## Mus musculus Ttbk1 – Tau-tubulin kinase 1

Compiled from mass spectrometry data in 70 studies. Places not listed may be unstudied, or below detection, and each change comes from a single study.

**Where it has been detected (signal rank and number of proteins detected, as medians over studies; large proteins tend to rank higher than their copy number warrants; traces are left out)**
- thalamus  no. 2300 of 8800 (1 study)
- striatum  no. 2300 of 6500 (5 studies, 1800 to 3300)
- cortical GFP-negative cells  no. 1600 of 3200 (1 study)
- primary neurons  no. 2800 of 9200 (1 study)
- frontal cortex  no. 2200 of 5400 (2 studies, 2200 to 2300)
- nucleus accumbens  no. 2400 of 5400 (1 study)
- midbrain  no. 2400 of 5100 (1 study)
- cortico-hippocampal neurons  no. 2100 of 3800 (1 study)
- olfactory bulb  no. 2400 of 5200 (2 studies, 2300 to 2600)
- brain  no. 2700 of 6300 (20 studies, middle half 2400 to 3400)
- corpus callosum  no. 2800 of 5100 (2 studies, 2300 to 3400)
- cerebral cortex  no. 3300 of 6800 (5 studies, 2000 to 4700)
- cerebellum  no. 3400 of 6700 (2 studies, 2800 to 4100)
- prefrontal cortex  no. 3300 of 6200 (3 studies, 2400 to 3300)
- liver  no. 3900 of 8700 (2 studies, 1700 to 6100)
- cultured hippocampal neurons  no. 2900 of 4400 (1 study)
- kidney  no. 4300 of 9400 (2 studies, 2200 to 6400)
- cortex  no. 3700 of 6700 (1 study)
- hippocampal neurons  no. 3900 of 7300 (2 studies, 3900 to 4000)
- hippocampus  no. 3900 of 6600 (14 studies, middle half 2700 to 4100)
- dentate gyrus  no. 3300 of 4700 (1 study)
- MIN6 cells  no. 4700 of 8300 (1 study)
- IMG microglial cells  no. 4600 of 7300 (1 study)
- retina  no. 4600 of 7300 (1 study)

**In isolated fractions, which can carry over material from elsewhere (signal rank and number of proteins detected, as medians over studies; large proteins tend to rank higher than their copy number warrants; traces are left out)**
- cerebral cortex, synaptoneurosomes  no. 1900 of 8600 (1 study)

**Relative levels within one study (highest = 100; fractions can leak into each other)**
- brain 100, liver 28, kidney 24
- sciatic nerve 100, dorsal spinal cord 20, dorsal root ganglion 10

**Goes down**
- corpus callosum of mice | lysolecithin lesion at 7 dpi vs no injection | 1.9x (n=4)
- corpus callosum of mice | lysolecithin lesion at 14 dpi vs no injection | 1.7x (n=5)
- mouse RAW 264.7 macrophage cells | LPS (24 h) vs untreated | 4x (n=3)

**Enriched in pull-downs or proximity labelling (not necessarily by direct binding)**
- streptavidin pull-downs of APEX2-biotinylated proteins from the substantia nigra pars compacta of adult mice with Anxa1-Cre-targeted dopamine neurons | Anxa1-Cre APEX2 pull-down vs Cre-negative control, Lrrk2 G2019S vehicle | quantified only in G2019S vehicle (n=3)

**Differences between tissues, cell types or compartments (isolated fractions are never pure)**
- Mus musculus | dorsal spinal cord vs dorsal root ganglia | 2x higher (n=6)
- Mus musculus | kidney vs brain | 4.2x lower (n=2)
- Mus musculus | liver vs brain | 3.6x lower (n=2)

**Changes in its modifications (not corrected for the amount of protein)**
- S1054 phosphorylation (Q6PCN3): cultured hippocampal neurons from mouse embryos (DIV21) | high KCl (56 mM, 5 min) vs low KCl (5.6 mM, 5 min) | 1.6x higher (n=4)
- S1100 phosphorylation (Q6PCN3): cortex of 4-6 week-old mice | TrkC D240A;D242A knock-in vs wild type | 1.4x higher (n=4)
- S1236 phosphorylation (Q6PCN3): cortex of 4-6 week-old mice | TrkC D240A;D242A knock-in vs wild type | 1.5x lower (n=4)
- S1236 phosphorylation (Q6PCN3): hippocampus of adult male C57BL/6N mice | pilocarpine-induced status epilepticus vs mock treatment, both 4 h after, diazepam given to both | 1.4x lower (n=4)
- S1236 phosphorylation (Q6PCN3): hippocampus of adult male C57BL/6N mice | pilocarpine-induced status epilepticus vs mock treatment, both 24 h after, diazepam given to both | 1.4x lower (n=4)
- S433 phosphorylation (Q6PCN3): mouse Ba/F3 pro-B cells expressing JAK2 | JAK2 V617F vs wild-type JAK2, both untreated | quantified only in WT untreated (n=4)
- S441 phosphorylation (Q6PCN3): mouse Ba/F3 pro-B cells expressing JAK2 | JAK2 V617F vs wild-type JAK2, both untreated | quantified only in WT untreated (n=4)
- S441 phosphorylation (Q6PCN3): brain (anterior left hemisphere) of mice | P301S (PS19) tauopathy model vs wild type | 1.8x higher (n=4)